# Gatb, Glutamyl-tRNA(Gln) amidotransferase subunit B, mitochondrial, Mus musculus [Q99JT1]

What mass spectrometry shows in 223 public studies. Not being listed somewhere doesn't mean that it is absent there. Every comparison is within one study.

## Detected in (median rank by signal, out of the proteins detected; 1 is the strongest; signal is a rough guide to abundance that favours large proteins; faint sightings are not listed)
MIN6 cells	no. 910 of 8300 (1 study)
cardiomyocytes	no. 1100 of 3900 (2 studies, 1000 to 1100)
NSC-34 cells	no. 1600 of 6300 (1 study)
testis	no. 2400 of 8600 (3 studies, 860 to 5800)
right ventricle	no. 1900 of 4900 (3 studies, 1800 to 2200)
left ventricle	no. 1900 of 4800 (5 studies, 1200 to 2200)
hepatoma cells	no. 2600 of 8600 (1 study)
heart left ventricle	no. 2000 of 5000 (3 studies, 1700 to 2100)
BV-2 cells	no. 2200 of 6200 (3 studies, 1400 to 4300)
N9 microglia	no. 2300 of 6300 (1 study)
colon epithelial cells	no. 2500 of 6800 (3 studies, 2300 to 3200)
colon epithelium (Mus musculus with Citrobacter rodentium)	no. 2400 of 6300 (1 study)
left atrium	no. 2200 of 5300 (2 studies, 1900 to 2500)
midbrain	no. 2200 of 5100 (1 study)
kidney tubules	no. 2500 of 6100 (2 studies, 1900 to 3100)
right atrium	no. 2400 of 5500 (2 studies, 2000 to 2800)
cortex	no. 2600 of 6700 (1 study)
heart	no. 2200 of 4400 (22 studies, middle half 1800 to 2500)
diaphragm	no. 2600 of 6100 (1 study)
ML-1 cells	no. 2800 of 7000 (1 study)
striatum	no. 2800 of 7000 (2 studies, 2200 to 3500)
Th17 cells	no. 2700 of 6000 (1 study)
cultured hippocampal neurons	no. 2300 of 4400 (1 study)
activated CD4+ T cells	no. 2400 of 4800 (1 study)
brown adipose tissue	no. 2700 of 5600 (6 studies, 2200 to 3400)
soleus muscle	no. 2400 of 4600 (2 studies, 2200 to 2600)
skeletal muscle	no. 2700 of 5300 (2 studies, 1400 to 3900)
hepatocytes	no. 3100 of 7100 (2 studies, 2800 to 3500)
dentate gyrus	no. 2600 of 4700 (1 study)
C2C12 cells	no. 3200 of 7200 (1 study)
kidney	no. 2900 of 5800 (16 studies, middle half 2500 to 3200)
thalamus	no. 3600 of 8800 (1 study)
dorsal root ganglion	no. 3700 of 8800 (2 studies, 3500 to 3800)
B16-F10 cells	no. 3400 of 7400 (1 study)
B cells	no. 3400 of 7000 (2 studies, 3200 to 3600)
naive CD4+ T cells	no. 2500 of 3800 (1 study)
quadriceps muscle	no. 2600 of 4000 (1 study)
gastric epithelial cells	no. 2700 of 4400 (1 study)
immortalized bone marrow-derived macrophages	no. 2900 of 4900 (3 studies, 2100 to 3200)
microglia	no. 3800 of 8000 (2 studies, 3500 to 4100)
RAW264.7 cells	no. 3200 of 5700 (2 studies, 3000 to 3400)
prefrontal cortex	no. 3400 of 6300 (2 studies, 2900 to 4000)
intestinal epithelial cells	no. 3700 of 7300 (1 study)
frontal cortex	no. 3200 of 5400 (2 studies, 2600 to 3800)
Hepa 1-6 cells	no. 3800 of 7800 (1 study)
Neuro-2a cells	no. 3700 of 7200 (2 studies, 3400 to 4000)
pancreas	no. 3900 of 7900 (1 study)
adipose tissue	no. 3500 of 6500 (1 study)
CGR8 cells	no. 3400 of 6000 (1 study)
liver	no. 3400 of 6000 (35 studies, middle half 3100 to 3700)
mIMCD3 cells	no. 3300 of 5400 (1 study)
hippocampus	no. 3700 of 6700 (10 studies, middle half 3500 to 4100)
brain endothelial cells	no. 3200 of 4900 (2 studies, 3000 to 3300)
cerebral cortex	no. 3800 of 7000 (5 studies, 2800 to 4100)
cortical astrocytes	no. 3700 of 6500 (1 study)
small intestine epithelium	no. 3200 of 4900 (1 study)
embryonic stem cells	no. 3800 of 6400 (8 studies, middle half 2600 to 4600)
bone marrow-derived macrophages	no. 4200 of 8000 (2 studies)
brain	no. 3900 of 6900 (13 studies, middle half 3300 to 4300)
forebrain	no. 4100 of 7600 (1 study)
cancer-associated fibroblasts	no. 3500 of 5500 (1 study)
hypothalamus	no. 3900 of 6600 (2 studies, 3700 to 4100)
lung tumor	no. 3600 of 5500 (1 study)
retina	no. 4100 of 7300 (1 study)
Ba/F3 cells	no. 3700 of 5700 (1 study)
round spermatids	no. 4200 of 7000 (1 study)
IMG microglial cells	no. 4400 of 7700 (2 studies, 4200 to 4600)
activated B cells	no. 4400 of 7800 (2 studies)
cortical neurons	no. 4200 of 6900 (3 studies, 3600 to 4800)
astrocytes	no. 4000 of 6200 (1 study)
hematopoietic progenitor cells	no. 4100 of 6600 (1 study)
CD8+ T cells	no. 4500 of 7700 (3 studies, 4200 to 4900)
J774A.1 cells	no. 4000 of 5900 (1 study)
spleen	no. 4900 of 8800 (2 studies, 4700 to 5100)
visceral adipose tissue	no. 4900 of 8700 (1 study)
embryo head	no. 4500 of 7400 (1 study)
subcutaneous adipose tissue	no. 4900 of 8700 (1 study)
neuroblastoma tumor	no. 4800 of 8200 (2 studies, 3100 to 6500)
splenic red pulp macrophages	no. 4300 of 6400 (1 study)
blood progenitor cells	no. 5000 of 8300 (1 study)
CD4+ T cells	no. 4700 of 7400 (2 studies, 4500 to 5000)
Th2 cells	no. 4700 of 7200 (1 study)
podocytes	no. 4800 of 7400 (1 study)
anterior presomitic mesoderm	no. 4900 of 7500 (1 study)
glomeruli	no. 5600 of 9700 (1 study)
fibroblasts	no. 5100 of 7900 (1 study)
embryonic fibroblasts	no. 5100 of 8000 (4 studies, 4800 to 5600)
stomach	no. 5000 of 7700 (1 study)
spermatocytes	no. 4900 of 7000 (1 study)
somites	no. 5100 of 7500 (1 study)
posterior presomitic mesoderm	no. 5000 of 7400 (1 study)
kidney glomerulus	no. 5500 of 8800 (1 study)
primary neurons	no. 5800 of 9200 (1 study)
gonadal white adipocytes	no. 5300 of 7600 (1 study)
colon	no. 5900 of 9400 (2 studies, 5900 to 6000)

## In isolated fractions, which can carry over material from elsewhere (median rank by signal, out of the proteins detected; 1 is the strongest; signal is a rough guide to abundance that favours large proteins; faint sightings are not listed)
heart, mitochondria	no. 510 of 3000 (1 study)
brown adipose tissue, mitochondria	no. 750 of 4300 (1 study)
gastrocnemius muscle, soluble fraction	no. 1100 of 4300 (1 study)
hippocampus, synaptosomes	no. 1600 of 8100 (1 study)
heart left ventricle, soluble fraction	no. 1400 of 5500 (1 study)
cerebral cortex, synaptosomes	no. 1800 of 8100 (1 study)
cerebral cortex, synaptoneurosomes	no. 2500 of 8600 (1 study)

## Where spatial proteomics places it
mitochondrion	cortical neurons, kidney, liver, E14TG2a cells

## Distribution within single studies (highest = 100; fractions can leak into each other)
right ventricle 100, left ventricle 90, left atrium 62, right atrium 42
dorsal spinal cord 100, dorsal root ganglion 75, sciatic nerve 21, paw skin 20
fractions of 4T1 cells: motile vesicles 100, blebbisomes 71, 2800 g pellet 8, large extracellular vesicles 3

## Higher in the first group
CYLD-deficient vs wild-type, day 3 of reprogramming [mouse embryonic fibroblasts and early iPSC colonies during reprogramming with Yamanaka factors]: 1.9x (n=3)
96 h vs 0 h [mouse embryonic stem cell-derived gastruloids]: quantified only in 96 h (n=3)
Ssbp1 knockout vs control [ultrapure mitochondria isolated from hearts of 17-week-old mice]: 1.4x (n=5)
Mterf4 knockout vs control [Percoll-purified mitochondria from hearts of mice]: 1.5x (n=4)
4 weeks vs 1 week of age [kidney of C57BL/6J mice]: 1.9x (n=10)
liver-specific Lonp1 knockout vs wild type [liver of mice]: 5x (n=3)
IgE and IL-33 vs untreated [cultured primary mouse mast cells]: 1.9x (n=4)
zygotene vs leptotene spermatocytes [sorted male germ cells from mouse testis]: 1.7x (n=3)
cold (5 °C) vs thermoneutral (30 °C), 3 weeks [subcutaneous white adipose tissue of male C57BL/6J mice]: 2.6x (n=5)

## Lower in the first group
activated vs naive [primary B cells from mouse lymph nodes]: 2.1x (n=3)
LPS and IL-4 (24 h) vs naive [CD19+ B cells sorted from lymph nodes of adult C57BL/6 mice]: 1.8x (n=3)
anti-CD40 (40 h) vs naive [B cells purified from lymph nodes of adult C57BL/6 mice]: 1.7x (n=3)
anti-CD40 + IL-4 (40 h) vs naive [B cells purified from lymph nodes of adult C57BL/6 mice]: 2.1x (n=3)
anti-IgM (40 h) vs naive [B cells purified from lymph nodes of adult C57BL/6 mice]: 1.6x (n=3)
anti-IgM + anti-CD40 (40 h) vs naive [B cells purified from lymph nodes of adult C57BL/6 mice]: 1.8x (n=3); this study has 2 more such comparisons
mTOR inhibitor (5 days) vs normal E4.5 [single pre-implantation mouse embryos]: quantified only in E4.5 normal (n=4)
Usp30 knockout vs wild type, both restimulated with anti-CD3 for 4.5 h [in vitro activated cytotoxic T lymphocytes from mouse, maintained in IL-2]: 3.1x (n=4)
Usp30 knockout vs wild type, both restimulated with anti-CD3 for 4.5 h plus cycloheximide [in vitro activated cytotoxic T lymphocytes from mouse, maintained in IL-2]: 3x (n=4)
ethanol vs untreated, in Bbs4 knockout cells [mouse kidney medullary (KM) cells]: quantified only in Bbs4 KO untreated (n=3)
C26 tumour-bearing cachexia vs PBS control, both vehicle-treated [liver of adult male CD2F1 mice]: 1.6x (n=4)
tirapazamine-resistant subline (kept in 5 µM tirapazamine) vs parental line [mouse MH22a hepatoma cells]: 1.3x (n=3)
postnatal day 5 vs day 2 [oocytes isolated from mouse ovaries]: quantified only in P2 (n=6)
heat stress vs control [mouse RAW264.7 macrophage cells]: 1.8x (n=3)
Pkp2 conditional knockout vs control [right ventricle of mice]: 1.4x (n=5)
round spermatids vs late diplotene spermatocytes [sorted male germ cells from mouse testis]: 1.8x (n=3)

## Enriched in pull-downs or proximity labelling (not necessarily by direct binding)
SSBP1 antibody vs PABPC1 antibody [antibody-guided proximity-labeling pull-downs from mouse RAW264.7 macrophage cells]: 3.4x (n=3)

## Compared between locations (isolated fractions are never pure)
MoVes vs small EVs [extracellular vesicles from mouse 4T1 breast cancer cells]: quantified only in MoVes (n=3)
MoVes vs large EVs [extracellular vesicles from mouse 4T1 breast cancer cells]: 22x higher (n=3)
kidney vs brain [Mus musculus]: 1.4x higher (n=2)
kidney vs liver, ZT4 [Mus musculus nuclear extract]: 1.8x higher (n=3)
kidney vs liver, ZT7 [Mus musculus nuclear extract]: 1.7x higher (n=3)
kidney vs liver, ZT10 [Mus musculus nuclear extract]: 2.5x higher (n=3)
lung vs liver, ZT10 [Mus musculus nuclear extract]: 2.4x lower (n=3)
right atrium vs right ventricle [heart tissue of mice]: 2.2x lower (n=3)